# Calcyclin-binding protein (Cacybp), Rattus norvegicus

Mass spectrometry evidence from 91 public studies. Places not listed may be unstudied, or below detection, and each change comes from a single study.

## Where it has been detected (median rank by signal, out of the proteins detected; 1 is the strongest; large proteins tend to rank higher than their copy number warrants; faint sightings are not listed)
PC12 cells	no. 290 of 3600 (3 studies, 160 to 420)
INS-1 cells	no. 350 of 5000 (1 study)
heart primordium	no. 440 of 7200 (1 study)
spermatocytes	no. 410 of 4300 (1 study)
RCS cells	no. 380 of 3400 (1 study)
trigeminal ganglion	no. 460 of 4800 (1 study)
spermatids	no. 450 of 4200 (1 study)
primitive heart tube	no. 600 of 7100 (1 study)
INS-1 832/13 cells	no. 420 of 3200 (1 study)
spinal dorsal horn	no. 320 of 1700 (1 study)
astrocytes	no. 490 of 3700 (1 study)
cultured neuronal cells	no. 650 of 6300 (1 study)
medial amygdala	no. 650 of 4500 (1 study)
oligodendrocyte precursor cells	no. 570 of 3400 (1 study)
Sertoli cells	no. 650 of 4400 (1 study)
testis	no. 540 of 3000 (4 studies, 380 to 650)
bronchoalveolar lavage fluid	no. 330 of 1100 (1 study)
thymus	no. 660 of 3800 (1 study)
spinal cord	no. 790 of 5500 (4 studies, 380 to 1200)
frontal cortex	no. 850 of 5800 (2 studies, 680 to 1000)
hippocampus	no. 760 of 4400 (9 studies, middle half 660 to 960)
cardiac fibroblasts	no. 610 of 2800 (1 study)
plantaris muscle	no. 410 of 1100 (1 study)
neurointermediate lobe of pituitary	no. 1100 of 7400 (2 studies, 940 to 1200)
R28 cells	no. 860 of 4200 (1 study)
visual cortex	no. 590 of 1900 (1 study)
cerebral cortex	no. 850 of 3900 (1 study)
spleen	no. 710 of 2600 (1 study)
lung	no. 1000 of 5100 (3 studies, 960 to 1500)
NR8383 cells	no. 1100 of 6000 (1 study)
INS-1E cells	no. 1100 of 6300 (2 studies, 1000 to 1200)
nucleus accumbens	no. 1100 of 5900 (2 studies, 920 to 1300)
cortical neurons	no. 860 of 3300 (2 studies, 530 to 1200)
left atrium	no. 1200 of 5600 (1 study)
right atrium	no. 1200 of 5700 (1 study)
prostate	no. 1000 of 3900 (1 study)
primary hepatocytes	no. 790 of 2200 (1 study)
cardiomyocytes	no. 1100 of 4000 (3 studies, 620 to 1500)
cochlea	no. 820 of 2000 (1 study)
left ventricle	no. 1400 of 5400 (1 study)
brain	no. 1100 of 3200 (9 studies, middle half 920 to 1200)
C6 cells	no. 700 of 1300 (1 study)
liver	no. 1100 of 3400 (11 studies, middle half 940 to 1200)
right ventricle	no. 1400 of 5300 (1 study)
submandibular gland	no. 1300 of 4700 (1 study)
lateral septum	no. 1300 of 3800 (1 study)
cerebellar white matter	no. 1500 of 4900 (1 study)
ovary	no. 1100 of 2400 (1 study)
kidney	no. 1400 of 4000 (6 studies, 670 to 1700)
neocortex	no. 1200 of 3300 (1 study)
cerebellum molecular layer	no. 1600 of 5100 (1 study)
heart	no. 1600 of 4300 (8 studies, middle half 1500 to 1900)
heart ventricle	no. 1100 of 2100 (1 study)
medial prefrontal cortex	no. 1800 of 4500 (1 study)
bone marrow mesenchymal stromal cells	no. 2300 of 7300 (1 study)
kidney tubules	no. 2100 of 5900 (1 study)
skeletal muscle	no. 1500 of 2600 (2 studies, 960 to 2000)
glomerulus	no. 2300 of 6200 (1 study)
cardiomyocyte-neuron co-culture	no. 1500 of 2500 (1 study)
heart left ventricle	no. 1800 of 3400 (3 studies, 1600 to 1900)
atrial cardiomyocytes	no. 2300 of 4400 (1 study)

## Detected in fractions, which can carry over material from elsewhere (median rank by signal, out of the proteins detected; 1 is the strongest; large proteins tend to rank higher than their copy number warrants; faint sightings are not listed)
INS-1E cells, cytoplasm	no. 470 of 6800 (1 study)
PC12 cells, culture medium	no. 260 of 1900 (1 study)
frontal cortex, synaptosomes	no. 860 of 6700 (1 study)
cultured neuronal cells, culture medium	no. 650 of 2900 (1 study)
hippocampus, synaptoneurosomes	no. 890 of 3800 (1 study)

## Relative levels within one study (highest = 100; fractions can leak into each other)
testis 100, brain 41, spleen 38, liver 29, down to heart 12
testis 100, lung 34, kidney 33, skeletal muscle 20
tumor cell spheroids 100, angiotumoroids 51, microvascular fragment spheroids 40
fractions of INS-1E cells: cytoplasm 100, whole 30, membranes 4, nucleus 1

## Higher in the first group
hearts of young Sprague-Dawley rats, males and females pooled | doxorubicin vs saline | 1.6-fold (n=6)
neonatal rat ventricular myocytes in culture | Tbx18 transduction vs GFP transduction | 1.5-fold (n=5)

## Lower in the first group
angiotumoroids of primary rat breast tumor cells co-cultured with adipose-derived microvascular fragments in low-attachment culture vs spheroids of primary rat breast tumor cells grown in low-attachment culture | angiotumoroid (tumor cells plus microvascular fragments) vs tumor cell spheroid | 1.9-fold (n=4)

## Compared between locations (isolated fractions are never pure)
Rattus norvegicus | brain vs liver | 1.6-fold higher (n=3)
Rattus norvegicus INS-1E cells | cytoplasm vs total lysate | 2.4-fold higher (n=3)
Rattus norvegicus INS-1E cells | membrane fraction vs total lysate | 10-fold lower (n=3)
Rattus norvegicus INS-1E cells | nucleus vs total lysate | 19-fold lower (n=3)
Rattus norvegicus | skeletal muscle vs heart | 2.1-fold higher (n=8, technical repeats)
Rattus norvegicus | leg muscle vs kidney | 1.5-fold lower (n=4)
Rattus norvegicus | testis vs liver, both fresh frozen | 2.8-fold higher (n=4)
Rattus norvegicus | testis vs kidney | 3.2-fold higher (n=4)
Rattus norvegicus | testis vs liver | 2.8-fold higher (n=3)